Chlamydomonas reinhardtii CHLRE_12g490350v5 – 4-hydroxy-3-methylbut-2-en-1-yl diphosphate synthase (ferredoxin), chloroplastic

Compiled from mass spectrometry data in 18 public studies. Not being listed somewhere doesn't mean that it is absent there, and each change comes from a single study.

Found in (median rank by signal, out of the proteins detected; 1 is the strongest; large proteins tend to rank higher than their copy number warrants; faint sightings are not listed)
- cultured cells  no. 230 of 2700 (15 studies, middle half 150 to 380)

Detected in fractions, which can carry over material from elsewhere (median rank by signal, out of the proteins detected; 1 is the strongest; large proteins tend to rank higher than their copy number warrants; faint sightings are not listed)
- cultured cells, thylakoids  no. 430 of 2200 (1 study)
- cultured cells, membranes  no. 440 of 1800 (1 study)

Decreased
- Chlamydomonas reinhardtii CC-4349 cells grown photoautotrophically; very low CO2 (24 h) vs high CO2, in wild type: 1.8-fold (n=6)

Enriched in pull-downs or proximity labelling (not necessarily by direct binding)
- anti-HA pull-downs of plastid ribosomes (uL5c-HA) from Chlamydomonas reinhardtii CC-1690 cells vs anti-HA pull-downs from Chlamydomonas reinhardtii CC-1690 cells without HA-tagged protein; uL5c-HA pull-down vs untagged control, both at 25 °C: 15-fold (n=3)
- anti-HA pull-downs of plastid ribosomes (uL5c-HA) from Chlamydomonas reinhardtii CC-1690 cells vs anti-HA pull-downs from Chlamydomonas reinhardtii CC-1690 cells without HA-tagged protein; uL5c-HA pull-down vs untagged control, both after 15 min at 40 °C: 8.5-fold (n=3)
- anti-HA pull-downs of plastid ribosomes (uL5c-HA) from Chlamydomonas reinhardtii CC-1690 cells vs anti-HA pull-downs from Chlamydomonas reinhardtii CC-1690 cells without HA-tagged protein; uL5c-HA pull-down vs untagged control, both after 180 min at 40 °C: 25-fold (n=3)